Thiosulfate sulfurtransferase TUM1 (TUM1) in Saccharomyces cerevisiae [Q08686]

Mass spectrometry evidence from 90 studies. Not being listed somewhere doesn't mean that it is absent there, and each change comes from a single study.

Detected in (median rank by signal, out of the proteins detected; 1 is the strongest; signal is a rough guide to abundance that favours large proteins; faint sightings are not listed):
* cultured cells [rank 810 of 3000 (83 studies, middle half 650 to 1000)]
* meiotic cells [rank 770 of 2600 (1 study)]
* colonies [rank 890 of 2500 (1 study)]

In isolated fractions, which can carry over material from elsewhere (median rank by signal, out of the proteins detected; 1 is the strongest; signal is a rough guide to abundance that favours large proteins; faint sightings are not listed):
* cultured cells, soluble fraction [rank 490 of 2700 (2 studies, 480 to 510)]
* cultured cells, mitochondria [rank 530 of 2800 (3 studies, 330 to 1200)]
* cultured cells, nucleus [rank 650 of 3300 (1 study)]
* cultured cells, 3,000 g pellet [rank 1100 of 3900 (1 study)]

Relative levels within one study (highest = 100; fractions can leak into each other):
* fractions of cultured cells: whole 100, carbonate-washed membranes 29, crude membranes 25, ER membranes, Rtn1 immunoisolation 22
* fractions of cultured cells: 3,000 g pellet 100, cytosol 84, 1,000 g pellet 75, 6,000 g pellet 34, down to 78,000 g pellet 1

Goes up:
* Saccharomyces cerevisiae chemostat cultures at dilution rate 0.2 per hour | nitrogen limitation (C/N 115) vs carbon limitation | 2-fold (n=2)
* chromatin fraction of alpha-factor G1-arrested Saccharomyces cerevisiae cells | Zeocin vs untreated, in wild-type cells | 1.3-fold (n=3)
* Saccharomyces cerevisiae cells | 42 °C for 60 min vs 25 °C, Hsf1-depleted Msn2/4-deleted cells | 5.2-fold (n=3)
* Saccharomyces cerevisiae cells | 37 °C for 60 min vs 25 °C, Hsf1-depleted Msn2/4-deleted cells | 2.6-fold (n=3)
* Saccharomyces cerevisiae cells | Hsf1 depletion with Msn2/Msn4 deletion vs wild type, at 37 °C for 60 min | 5.4-fold (n=3)
* Saccharomyces cerevisiae anchor-away strain cells | 42 °C for 30 min vs 25 °C, control strain | 2-fold (n=3)
* Saccharomyces cerevisiae anchor-away strain cells | 42 °C for 30 min vs 25 °C, Hsf1-depleted Msn2/4-deleted cells | 2.8-fold (n=3)
* diploid SK1 budding yeast cells | 10 h vs 0 h in sporulation medium | 1.8-fold (n=3)

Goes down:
* soluble fraction of Saccharomyces cerevisiae cultures | 37 °C for 30 min then recovery at 25 °C vs 25 °C | 1.5-fold (n=3)
* soluble fraction of Saccharomyces cerevisiae cultures | 46 °C for 30 min vs 25 °C | 31-fold (n=3)
* Saccharomyces cerevisiae cells | 37 °C for 60 min vs 25 °C, wild type | 3-fold (n=3)
* mitochondria isolated from Saccharomyces cerevisiae YPH499 cells | Sam37 S194E,S199E,T201E phosphomimetic mutant vs wild type, both at 37 °C | 1.8-fold (n=4)

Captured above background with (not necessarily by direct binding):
* streptavidin pull-downs of biotinylated proteins from isolated mitochondria of Saccharomyces cerevisiae | intermembrane space APEX vs no APEX, wild type | 4.1-fold (n=4)

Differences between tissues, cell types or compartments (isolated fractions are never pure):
* Saccharomyces cerevisiae cells expressing Elo3 bait grown in SCD complete medium | Elo3-isolated ER membranes vs whole cell lysate | 5.4-fold lower (n=3)
* Saccharomyces cerevisiae cells expressing Rtn1 bait grown in SCD complete medium | Rtn1-isolated ER membranes vs whole cell lysate | 4.2-fold lower (n=3)